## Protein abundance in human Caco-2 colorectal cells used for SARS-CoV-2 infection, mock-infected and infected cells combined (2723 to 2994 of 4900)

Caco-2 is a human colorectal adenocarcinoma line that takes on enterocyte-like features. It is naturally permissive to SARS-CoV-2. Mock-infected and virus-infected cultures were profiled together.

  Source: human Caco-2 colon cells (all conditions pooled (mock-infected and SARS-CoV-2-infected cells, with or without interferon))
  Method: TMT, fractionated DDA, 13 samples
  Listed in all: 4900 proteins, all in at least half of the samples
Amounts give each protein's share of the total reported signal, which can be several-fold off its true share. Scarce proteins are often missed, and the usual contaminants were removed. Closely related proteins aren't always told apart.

  ALG2 (Alpha-1,3/1,6-mannosyltransferase ALG2) [Q9H553] | 53 ppm
  SPC25 (Kinetochore protein Spc25) [Q9HBM1] | 53 ppm
  NOP10 (H/ACA ribonucleoprotein complex subunit 3) [Q9NPE3] | 53 ppm
  ESYT2 (Extended synaptotagmin-2) [A0FGR8] | 53 ppm
  EXOC3 (Exocyst complex component 3) [O60645] | 53 ppm
  DIAPH2 (Protein diaphanous homolog 2) [O60879] | 53 ppm
  ZMYM3 (Zinc finger MYM-type protein 3) [Q14202] | 53 ppm
  NCAPG (Condensin complex subunit 3) [Q9BPX3] | 53 ppm
  HDAC1 (Histone deacetylase 1) [Q13547] | 53 ppm
  APOOL (MICOS complex subunit MIC27) [Q6UXV4] | 53 ppm
  LMAN1 (Protein ERGIC-53) [P49257] | 53 ppm
  CWC15 (Spliceosome-associated protein CWC15 homolog) [Q9P013] | 53 ppm
  DNAJC10 (DnaJ homolog subfamily C member 10) [Q8IXB1] | 53 ppm
  HAGH (Hydroxyacylglutathione hydrolase, mitochondrial) [Q16775] | 53 ppm
  CRYBG2 (Beta/gamma crystallin domain-containing protein 2) [Q8N1P7] | 53 ppm
  LEMD3 (Inner nuclear membrane protein Man1) [Q9Y2U8] | 53 ppm
  PPM1A (Protein phosphatase 1A) [P35813] | 53 ppm
  GTF3C4 (General transcription factor 3C polypeptide 4) [Q9UKN8] | 53 ppm
  ATXN2 (Ataxin-2) [Q99700] | 53 ppm
  UBR5 (E3 ubiquitin-protein ligase UBR5) [O95071] | 53 ppm
  EIF2D (Eukaryotic translation initiation factor 2D) [P41214] | 52 ppm
  MVK (Mevalonate kinase) [Q03426] | 52 ppm
  PPAT (Amidophosphoribosyltransferase) [Q06203] | 52 ppm
  DHX16 (Pre-mRNA-splicing factor ATP-dependent RNA helicase DHX16) [O60231] | 52 ppm
  D2HGDH (D-2-hydroxyglutarate dehydrogenase, mitochondrial) [Q8N465] | 52 ppm
  ARID5B (AT-rich interactive domain-containing protein 5B) [Q14865] | 52 ppm
  CHMP1A (Charged multivesicular body protein 1a) [Q9HD42] | 52 ppm
  SDF2 (Stromal cell-derived factor 2) [Q99470] | 52 ppm
  LANCL1 (Glutathione S-transferase LANCL1) [O43813] | 52 ppm
  RBBP6 (E3 ubiquitin-protein ligase RBBP6) [Q7Z6E9] | 52 ppm
  MSN (Moesin) [P26038] | 52 ppm
  SRFBP1 (Serum response factor-binding protein 1) [Q8NEF9] | 52 ppm
  HBS1L (HBS1-like protein) [Q9Y450] | 52 ppm
  KLHDC4 (Kelch domain-containing protein 4) [Q8TBB5] | 52 ppm
  SACM1L (Phosphatidylinositol-3-phosphatase SAC1) [Q9NTJ5] | 52 ppm
  ITCH (E3 ubiquitin-protein ligase Itchy homolog) [Q96J02] | 52 ppm
  UAP1 (UDP-N-acetylhexosamine pyrophosphorylase) [Q16222] | 52 ppm
  PXN (Paxillin) [P49023] | 52 ppm
  PPP1CB (Serine/threonine-protein phosphatase PP1-beta catalytic subunit) [P62140] | 52 ppm
  FUT8 (Alpha-(1,6)-fucosyltransferase) [Q9BYC5] | 52 ppm
  DTX3L (E3 ubiquitin-protein ligase DTX3L) [Q8TDB6] | 51 ppm
  JMJD6 (Bifunctional arginine demethylase and lysyl-hydroxylase JMJD6) [Q6NYC1] | 51 ppm
  ITPRID2 (Protein ITPRID2) [P28290] | 51 ppm
  COMMD9 (COMM domain-containing protein 9) [Q9P000] | 51 ppm
  ANKHD1 (Ankyrin repeat and KH domain-containing protein 1) [Q8IWZ3] | 51 ppm
  PHLDB1 (Pleckstrin homology-like domain family B member 1) [Q86UU1] | 51 ppm
  PTPN2 (Tyrosine-protein phosphatase non-receptor type 2) [P17706] | 51 ppm
  WNK1 (Serine/threonine-protein kinase WNK1) [Q9H4A3] | 51 ppm
  NUDT16 (U8 snoRNA-decapping enzyme) [Q96DE0] | 51 ppm
  OVCA2 (Esterase OVCA2) [Q8WZ82] | 51 ppm
  PRCC (Proline-rich protein PRCC) [Q92733] | 51 ppm
  IMUP (Immortalization up-regulated protein) [Q9GZP8] | 51 ppm
  FCHO2 (F-BAR domain only protein 2) [Q0JRZ9] | 51 ppm
  CASP7 (Caspase-7) [P55210] | 51 ppm
  MLF2 (Myeloid leukemia factor 2) [Q15773] | 51 ppm
  MAPK13 (Mitogen-activated protein kinase 13) [O15264] | 51 ppm
  MMAB (Corrinoid adenosyltransferase MMAB) [Q96EY8] | 51 ppm
  LYRM7 (Complex III assembly factor LYRM7) [Q5U5X0] | 51 ppm
  QSOX2 (Sulfhydryl oxidase 2) [Q6ZRP7] | 51 ppm
  SERF2 (Small EDRK-rich factor 2) [P84101] | 51 ppm
  PREPL (Prolyl endopeptidase-like) [Q4J6C6] | 51 ppm
  DDX41 (Probable ATP-dependent RNA helicase DDX41) [Q9UJV9] | 51 ppm
  CASP6 (Caspase-6) [P55212] | 51 ppm
  TAF9B/TAF9 (Transcription initiation factor TFIID subunit 9B) [Q9HBM6] | 51 ppm
  NOL3 (Nucleolar protein 3) [O60936] | 50 ppm
  PBLD (Phenazine biosynthesis-like domain-containing protein) [P30039] | 50 ppm
  CTPS2 (CTP synthase 2) [Q9NRF8] | 50 ppm
  PELP1 (Proline-, glutamic acid- and leucine-rich protein 1) [Q8IZL8] | 50 ppm
  NHLRC2 (NHL repeat-containing protein 2) [Q8NBF2] | 50 ppm
  PLEKHA7 (Pleckstrin homology domain-containing family A member 7) [Q6IQ23] | 50 ppm
  PPP2R5E (Serine/threonine-protein phosphatase 2A 56 kDa regulatory subunit epsilon isoform) [Q16537] | 50 ppm
  LUZP1 (Leucine zipper protein 1) [Q86V48] | 50 ppm
  DNPH1 (5-hydroxymethyl-dUMP N-hydrolase) [O43598] | 50 ppm
  GAA (Lysosomal alpha-glucosidase) [P10253] | 50 ppm
  KIF2C (Kinesin-like protein KIF2C) [Q99661] | 50 ppm
  CHD7 (Chromodomain-helicase-DNA-binding protein 7) [Q9P2D1] | 50 ppm
  COA7 (Cytochrome c oxidase assembly factor 7) [Q96BR5] | 50 ppm
  ACE2 (Angiotensin-converting enzyme 2) [Q9BYF1] | 50 ppm
  THOC3 (THO complex subunit 3) [Q96J01] | 50 ppm
  CEACAM1 (Cell adhesion molecule CEACAM1) [P13688] | 50 ppm
  BRD8 (Bromodomain-containing protein 8) [Q9H0E9] | 50 ppm
  BID (BH3-interacting domain death agonist) [P55957] | 50 ppm
  CHAF1A (Chromatin assembly factor 1 subunit A) [Q13111] | 50 ppm
  TXN2 (Thioredoxin, mitochondrial) [Q99757] | 50 ppm
  CHCHD1 (Small ribosomal subunit protein mS37) [Q96BP2] | 50 ppm
  FGD4 (FYVE, RhoGEF and PH domain-containing protein 4) [Q96M96] | 50 ppm
  DUSP23 (Dual specificity protein phosphatase 23) [Q9BVJ7] | 49 ppm
  TOMM6 (Mitochondrial import receptor subunit TOM6 homolog) [Q96B49] | 49 ppm
  PPP2R5D (Serine/threonine-protein phosphatase 2A 56 kDa regulatory subunit delta isoform) [Q14738] | 49 ppm
  RPP30 (Ribonuclease P protein subunit p30) [P78346] | 49 ppm
  IKBIP (Inhibitor of nuclear factor kappa-B kinase-interacting protein) [Q70UQ0] | 49 ppm
  WDR33 (pre-mRNA 3' end processing protein WDR33) [Q9C0J8] | 49 ppm
  BOLA1 (BolA-like protein 1) [Q9Y3E2] | 49 ppm
  COASY (Bifunctional coenzyme A synthase) [Q13057] | 49 ppm
  SIRT1 (NAD-dependent protein deacetylase sirtuin-1) [Q96EB6] | 49 ppm
  MAGT1 (Dolichyl-diphosphooligosaccharide--protein glycosyltransferase subunit MAGT1) [Q9H0U3] | 49 ppm
  COX7C (Cytochrome c oxidase subunit 7C, mitochondrial) [P15954] | 49 ppm
  C19orf25 (UPF0449 protein C19orf25) [Q9UFG5] | 49 ppm
  ESRP1 (Epithelial splicing regulatory protein 1) [Q6NXG1] | 49 ppm
  LMCD1 (LIM and cysteine-rich domains protein 1) [Q9NZU5] | 49 ppm
  NDUFB4 (NADH dehydrogenase [ubiquinone] 1 beta subcomplex subunit 4) [O95168] | 49 ppm
  NSRP1 (Nuclear speckle splicing regulatory protein 1) [Q9H0G5] | 49 ppm
  VPS28 (Vacuolar protein sorting-associated protein 28 homolog) [Q9UK41] | 49 ppm
  MAGI1 (Membrane-associated guanylate kinase, WW and PDZ domain-containing protein 1) [Q96QZ7] | 49 ppm
  ZGPAT (Zinc finger CCCH-type with G patch domain-containing protein) [Q8N5A5] | 49 ppm
  RAB8A (Ras-related protein Rab-8A) [P61006] | 49 ppm
  ZW10 (Centromere/kinetochore protein zw10 homolog) [O43264] | 49 ppm
  RCC1L (RCC1-like G exchanging factor-like protein) [Q96I51] | 49 ppm
  SPECC1L (Cytospin-A) [Q69YQ0] | 49 ppm
  BUD13 (BUD13 homolog) [Q9BRD0] | 49 ppm
  PLEKHG3 (Pleckstrin homology domain-containing family G member 3) [A1L390] | 49 ppm
  GIT1 (ARF GTPase-activating protein GIT1) [Q9Y2X7] | 48 ppm
  DDX55 (ATP-dependent RNA helicase DDX55) [Q8NHQ9] | 48 ppm
  TGOLN2 (Trans-Golgi network integral membrane protein 2) [O43493] | 48 ppm
  STUB1 (E3 ubiquitin-protein ligase CHIP) [Q9UNE7] | 48 ppm
  HECTD1 (E3 ubiquitin-protein ligase HECTD1) [Q9ULT8] | 48 ppm
  NHERF2 (Na(+)/H(+) exchange regulatory cofactor NHE-RF2) [Q15599] | 48 ppm
  RBM6 (RNA-binding protein 6) [P78332] | 48 ppm
  NEK9 (Serine/threonine-protein kinase Nek9) [Q8TD19] | 48 ppm
  WDR70 (WD repeat-containing protein 70) [Q9NW82] | 48 ppm
  NDUFB1 (NADH dehydrogenase [ubiquinone] 1 beta subcomplex subunit 1) [O75438] | 48 ppm
  PRCP (Lysosomal Pro-X carboxypeptidase) [P42785] | 48 ppm
  ARIH1 (E3 ubiquitin-protein ligase ARIH1) [Q9Y4X5] | 48 ppm
  NUBP1 (Cytosolic Fe-S cluster assembly factor NUBP1) [P53384] | 48 ppm
  ZMPSTE24 (CAAX prenyl protease 1 homolog) [O75844] | 48 ppm
  MAP7D2 (MAP7 domain-containing protein 2) [Q96T17] | 48 ppm
  FAM83H (Protein FAM83H) [Q6ZRV2] | 48 ppm
  RNF25 (E3 ubiquitin-protein ligase RNF25) [Q96BH1] | 48 ppm
  ERAP1 (Endoplasmic reticulum aminopeptidase 1) [Q9NZ08] | 48 ppm
  PCCA (Propionyl-CoA carboxylase alpha chain, mitochondrial) [P05165] | 47 ppm
  HDAC6 (Protein deacetylase HDAC6) [Q9UBN7] | 47 ppm
  PRKACA (cAMP-dependent protein kinase catalytic subunit alpha) [P17612] | 47 ppm
  DCP1A (mRNA-decapping enzyme 1A) [Q9NPI6] | 47 ppm
  MRPL43 (Large ribosomal subunit protein mL43) [Q8N983] | 47 ppm
  SCCPDH (Saccharopine dehydrogenase-like oxidoreductase) [Q8NBX0] | 47 ppm
  PSMF1 (Proteasome inhibitor PI31 subunit) [Q92530] | 47 ppm
  ISOC2 (Isochorismatase domain-containing protein 2) [Q96AB3] | 47 ppm
  SAAL1 (Protein SAAL1) [Q96ER3] | 47 ppm
  CUL4A (Cullin-4A) [Q13619] | 47 ppm
  WDR12 (Ribosome biogenesis protein WDR12) [Q9GZL7] | 47 ppm
  ARIH2 (E3 ubiquitin-protein ligase ARIH2) [O95376] | 47 ppm
  AHCYL2 (Adenosylhomocysteinase 3) [Q96HN2] | 47 ppm
  NRBF2 (Nuclear receptor-binding factor 2) [Q96F24] | 47 ppm
  NCOR2 (Nuclear receptor corepressor 2) [Q9Y618] | 47 ppm
  ANKZF1 (tRNA endonuclease ANKZF1) [Q9H8Y5] | 47 ppm
  SEC23B (Protein transport protein Sec23B) [Q15437] | 47 ppm
  CDC42BPB (Serine/threonine-protein kinase MRCK beta) [Q9Y5S2] | 47 ppm
  SEC24B (Protein transport protein Sec24B) [O95487] | 47 ppm
  LRWD1 (Leucine-rich repeat and WD repeat-containing protein 1) [Q9UFC0] | 47 ppm
  NIT1 (Deaminated glutathione amidase) [Q86X76] | 47 ppm
  EXOC4 (Exocyst complex component 4) [Q96A65] | 46 ppm
  NCOR1 (Nuclear receptor corepressor 1) [O75376] | 46 ppm
  DRG2 (Developmentally-regulated GTP-binding protein 2) [P55039] | 46 ppm
  UBQLN2 (Ubiquilin-2) [Q9UHD9] | 46 ppm
  SF3B4 (Splicing factor 3B subunit 4) [Q15427] | 46 ppm
  ELMO3 (Engulfment and cell motility protein 3) [Q96BJ8] | 46 ppm
  CDH3 (Cadherin-3) [P22223] | 46 ppm
  CUL3 (Cullin-3) [Q13618] | 46 ppm
  PPP3CA (Protein phosphatase 3 catalytic subunit alpha) [Q08209] | 46 ppm
  SLC35A4 (SLC35A4 upstream open reading frame protein) [L0R6Q1] | 46 ppm
  VPS16 (Vacuolar protein sorting-associated protein 16 homolog) [Q9H269] | 46 ppm
  ARPP19 (cAMP-regulated phosphoprotein 19) [P56211] | 46 ppm
  MAPRE2 (Microtubule-associated protein RP/EB family member 2) [Q15555] | 46 ppm
  C2orf72 (Uncharacterized protein C2orf72) [A6NCS6] | 46 ppm
  ATP5F1D (ATP synthase F(1) complex subunit delta, mitochondrial) [P30049] | 46 ppm
  GSPT2 (Eukaryotic peptide chain release factor GTP-binding subunit ERF3B) [Q8IYD1] | 46 ppm
  ASDURF (ASNSD1 upstream open reading frame protein) [L0R819] | 46 ppm
  SNAPIN (SNARE-associated protein Snapin) [O95295] | 46 ppm
  NCAPD3 (Condensin-2 complex subunit D3) [P42695] | 46 ppm
  PHYH (Phytanoyl-CoA dioxygenase, peroxisomal) [O14832] | 46 ppm
  MAD1L1 (Mitotic spindle assembly checkpoint protein MAD1) [Q9Y6D9] | 46 ppm
  PRRC2B (Protein PRRC2B) [Q5JSZ5] | 46 ppm
  RPP25 (Ribonuclease P protein subunit p25) [Q9BUL9] | 46 ppm
  AAMDC (Mth938 domain-containing protein) [Q9H7C9] | 46 ppm
  WDFY1 (WD repeat and FYVE domain-containing protein 1) [Q8IWB7] | 46 ppm
  TBCC (Tubulin-specific chaperone C) [Q15814] | 46 ppm
  ABCB7 (Iron-sulfur clusters transporter ABCB7, mitochondrial) [O75027] | 46 ppm
  COX7A2L (Cytochrome c oxidase subunit 7A2-like, mitochondrial) [O14548] | 46 ppm
  TFDP1 (Transcription factor Dp-1) [Q14186] | 46 ppm
  NUP42 (Nucleoporin NUP42) [O15504] | 46 ppm
  KIF1C (Kinesin-like protein KIF1C) [O43896] | 45 ppm
  RDH11 (Retinol dehydrogenase 11) [Q8TC12] | 45 ppm
  DHX29 (ATP-dependent RNA helicase DHX29) [Q7Z478] | 45 ppm
  EXOSC8 (Exosome complex component RRP43) [Q96B26] | 45 ppm
  LEO1 (RNA polymerase-associated protein LEO1) [Q8WVC0] | 45 ppm
  USF2/USF1 (Upstream stimulatory factor 2) [Q15853] | 45 ppm
  IREB2 (Iron-responsive element-binding protein 2) [P48200] | 45 ppm
  HNMT (Histamine N-methyltransferase) [P50135] | 45 ppm
  TEAD1/TEAD4/TEAD3/… (Transcriptional enhancer factor TEF-1) [P28347] | 45 ppm
  TRAF2 (TNF receptor-associated factor 2) [Q12933] | 45 ppm
  RHEB (GTP-binding protein Rheb) [Q15382] | 45 ppm
  MRPL53 (Large ribosomal subunit protein mL53) [Q96EL3] | 45 ppm
  MEPCE (7SK snRNA methylphosphate capping enzyme) [Q7L2J0] | 45 ppm
  INTS13 (Integrator complex subunit 13) [Q9NVM9] | 45 ppm
  SLC25A11 (Mitochondrial 2-oxoglutarate/malate carrier protein) [Q02978] | 45 ppm
  INF2 (Inverted formin-2) [Q27J81] | 45 ppm
  TMTC3 (Protein O-mannosyl-transferase TMTC3) [Q6ZXV5] | 45 ppm
  PRMT3 (Protein arginine N-methyltransferase 3) [O60678] | 45 ppm
  PTP4A2 (Protein tyrosine phosphatase type IVA 2) [Q12974] | 45 ppm
  ECE1 (Endothelin-converting enzyme 1) [P42892] | 45 ppm
  MRPS26 (Small ribosomal subunit protein mS26) [Q9BYN8] | 45 ppm
  IAH1 (Isoamyl acetate-hydrolyzing esterase 1 homolog) [Q2TAA2] | 45 ppm
  FN3KRP (Ketosamine-3-kinase) [Q9HA64] | 45 ppm
  ELMO2/ELMO1 (Engulfment and cell motility protein 2) [Q96JJ3] | 45 ppm
  FIS1 (Mitochondrial fission 1 protein) [Q9Y3D6] | 45 ppm
  TAOK3 (Serine/threonine-protein kinase TAO3) [Q9H2K8] | 44 ppm
  TTC17 (Tetratricopeptide repeat protein 17) [Q96AE7] | 44 ppm
  LZIC (Protein LZIC) [Q8WZA0] | 44 ppm
  NDUFA12 (NADH dehydrogenase [ubiquinone] 1 alpha subcomplex subunit 12) [Q9UI09] | 44 ppm
  PUS7L (Pseudouridylate synthase PUS7L) [Q9H0K6] | 44 ppm
  PIN4 (Peptidyl-prolyl cis-trans isomerase NIMA-interacting 4) [Q9Y237] | 44 ppm
  DDX19B (ATP-dependent RNA helicase DDX19B) [Q9UMR2] | 44 ppm
  AIDA (Axin interactor, dorsalization-associated protein) [Q96BJ3] | 44 ppm
  DCTPP1 (dCTP pyrophosphatase 1) [Q9H773] | 44 ppm
  MRPS34 (Small ribosomal subunit protein mS34) [P82930] | 44 ppm
  PPIL3 (Peptidyl-prolyl cis-trans isomerase-like 3) [Q9H2H8] | 44 ppm
  WASHC3 (WASH complex subunit 3) [Q9Y3C0] | 44 ppm
  MRPL30 (Large ribosomal subunit protein uL30m) [Q8TCC3] | 44 ppm
  VMA22 (Vacuolar ATPase assembly protein VMA22) [Q96NT0] | 44 ppm
  NUDT19 (Acyl-coenzyme A diphosphatase NUDT19) [A8MXV4] | 44 ppm
  WTAP (Pre-mRNA-splicing regulator WTAP) [Q15007] | 44 ppm
  CWC22 (Pre-mRNA-splicing factor CWC22 homolog) [Q9HCG8] | 44 ppm
  ARMT1 (Damage-control phosphatase ARMT1) [Q9H993] | 44 ppm
  DNAJC17 (DnaJ homolog subfamily C member 17) [Q9NVM6] | 44 ppm
  VAMP8 (Vesicle-associated membrane protein 8) [Q9BV40] | 44 ppm
  MAVS (Mitochondrial antiviral-signaling protein) [Q7Z434] | 44 ppm
  ARHGAP18 (Rho GTPase-activating protein 18) [Q8N392] | 44 ppm
  BROX (BRO1 domain-containing protein BROX) [Q5VW32] | 44 ppm
  MAN2B1 (Lysosomal alpha-mannosidase) [O00754] | 44 ppm
  IMP4 (U3 small nucleolar ribonucleoprotein protein IMP4) [Q96G21] | 44 ppm
  MRPS10 (Small ribosomal subunit protein uS10m) [P82664] | 43 ppm
  DHX37 (Probable ATP-dependent RNA helicase DHX37) [Q8IY37] | 43 ppm
  RELA (Transcription factor p65) [Q04206] | 43 ppm
  AKAP17A (A-kinase anchor protein 17A) [Q02040] | 43 ppm
  CLIC5/CLIC6 (Chloride intracellular channel protein 5) [Q9NZA1] | 43 ppm
  PRPF38A (Pre-mRNA-splicing factor 38A) [Q8NAV1] | 43 ppm
  PRKCI (Protein kinase C iota type) [P41743] | 43 ppm
  MYL9 (Myosin regulatory light polypeptide 9) [P24844] | 43 ppm
  TMPRSS2 (Transmembrane protease serine 2) [O15393] | 43 ppm
  ISG20L2 (Interferon-stimulated 20 kDa exonuclease-like 2) [Q9H9L3] | 43 ppm
  PPFIBP2 (Liprin-beta-2) [Q8ND30] | 43 ppm
  SORBS3 (Vinexin) [O60504] | 43 ppm
  EXOSC5 (Exosome complex component RRP46) [Q9NQT4] | 43 ppm
  LSM8 (U6 snRNA-associated Sm-like protein LSm8) [O95777] | 43 ppm
  GTF3C2 (General transcription factor 3C polypeptide 2) [Q8WUA4] | 43 ppm
  NCKAP1 (Nck-associated protein 1) [Q9Y2A7] | 43 ppm
  AARS2 (Alanine--tRNA ligase, mitochondrial) [Q5JTZ9] | 43 ppm
  SDE2 (Splicing regulator SDE2) [Q6IQ49] | 43 ppm
  TMT1B (Thiol S-methyltransferase TMT1B) [Q6UX53] | 43 ppm
  PARVA (Alpha-parvin) [Q9NVD7] | 43 ppm
  STAP2 (Signal-transducing adaptor protein 2) [Q9UGK3] | 43 ppm
  GNG5 (Guanine nucleotide-binding protein G(I)/G(S)/G(O) subunit gamma-5) [P63218] | 43 ppm
  DIABLO (Diablo IAP-binding mitochondrial protein) [Q9NR28] | 43 ppm
  NUDT1 (Oxidized purine nucleoside triphosphate hydrolase) [P36639] | 43 ppm
  TARS2 (Threonine--tRNA ligase, mitochondrial) [Q9BW92] | 43 ppm
  EMC7 (Endoplasmic reticulum membrane protein complex subunit 7) [Q9NPA0] | 43 ppm
  CRIPT (Cysteine-rich PDZ-binding protein) [Q9P021] | 43 ppm
  UBQLN4 (Ubiquilin-4) [Q9NRR5] | 43 ppm
  USP22 (Ubiquitin carboxyl-terminal hydrolase 22) [Q9UPT9] | 43 ppm
  MNX1 (Motor neuron and pancreas homeobox protein 1) [P50219] | 43 ppm
  DMAP1 (DNA methyltransferase 1-associated protein 1) [Q9NPF5] | 43 ppm
  UGT1A6 (UDP-glucuronosyltransferase 1A6) [P19224] | 43 ppm
  SMN1 (Survival motor neuron protein) [Q16637] | 43 ppm
  BST2 (Bone marrow stromal antigen 2) [Q10589] | 42 ppm
  IGF2 (Insulin-like growth factor 2) [P01344] | 42 ppm
  YJU2 (Splicing factor YJU2) [Q9BW85] | 42 ppm
  NAPRT (Nicotinate phosphoribosyltransferase) [Q6XQN6] | 42 ppm
  RCOR3 (REST corepressor 3) [Q9P2K3] | 42 ppm
  RAB23 (Ras-related protein Rab-23) [Q9ULC3] | 42 ppm
  PAK1IP1 (p21-activated protein kinase-interacting protein 1) [Q9NWT1] | 42 ppm
  IMPA1 (Inositol monophosphatase 1) [P29218] | 42 ppm
  MLKL (Mixed lineage kinase domain-like protein) [Q8NB16] | 42 ppm